**Arabidopsis thaliana 60S ribosomal export protein NMD3 (NMD3)**

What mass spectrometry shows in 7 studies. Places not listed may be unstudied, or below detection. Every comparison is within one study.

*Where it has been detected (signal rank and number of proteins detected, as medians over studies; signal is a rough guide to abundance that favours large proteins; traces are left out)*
mature pollen | #1100 of 3700 (1 study)
seed | #2600 of 7800 (1 study)
seedling | #4300 of 6800 (1 study)
whole plant | #6000 of 10000 (1 study)

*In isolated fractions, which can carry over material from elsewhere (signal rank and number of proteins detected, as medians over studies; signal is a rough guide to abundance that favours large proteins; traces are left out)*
seed, monosomes | #440 of 6300 (1 study)
cell suspension culture, soluble fraction | #850 of 6000 (1 study)

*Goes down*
Cvi-0 vs Col-0, imbibed seeds, monosomal fraction, in seeds of Arabidopsis thaliana accession Cvi-0 vs seeds of Arabidopsis thaliana accession Col-0: 4.7-fold (n=3)

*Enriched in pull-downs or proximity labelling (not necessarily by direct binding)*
YFP-RH3 pull-down vs untransformed control, Pst DC3000 hrcC- inoculated, in anti-GFP pull-downs from leaves of adult Arabidopsis thaliana plants inoculated with Pseudomonas syringae pv. tomato DC3000 hrcC-: 3.4-fold (n=3)